Actin-related protein T3 (ACTRT3) in Homo sapiens

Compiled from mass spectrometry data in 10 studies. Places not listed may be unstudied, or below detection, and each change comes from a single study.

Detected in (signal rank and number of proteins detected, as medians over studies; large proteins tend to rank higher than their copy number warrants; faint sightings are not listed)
• sperm: #460 of 2600 (9 studies, middle half 230 to 550)
• semen: #780 of 1800 (1 study)
• testis: #3000 of 5700 (1 study)